== Compounds identified in original beef jerky ==

Commercial original-flavour beef jerky, a dried and seasoned beef snack, was extracted with ethanol. The extract was analysed by reversed-phase liquid chromatography with tandem mass spectrometry in positive ion mode. Compounds were named by matching fragment spectra to reference libraries, so the list covers only part of what the food contains.

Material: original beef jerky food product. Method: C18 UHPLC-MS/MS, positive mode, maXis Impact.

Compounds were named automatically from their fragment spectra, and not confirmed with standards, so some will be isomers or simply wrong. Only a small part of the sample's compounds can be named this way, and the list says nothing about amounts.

- Carnosine
- Feruloyltyramine
- Glutamyl-S-allylcysteine
- Piperanine
- Piperine
- Piperlonguminine
- Pipernonaline
- Piperolein B
- Piperylin
- pyroGlu-Pro
- Tetrahydroharman-3-carboxylic acid
- Tryptophan
- Tyrosine
- Tyrosyl-proline

Several black pepper amides are identified, including piperine, piperanine, piperylin and pipernonaline, which fits a peppered seasoning. Glutamyl-S-allylcysteine is a typical garlic compound, and carnosine is a histidine dipeptide abundant in beef muscle. Tetrahydroharman-3-carboxylic acid is a tryptophan-derived compound that forms during food processing and is common in soy sauce and cured or cooked products.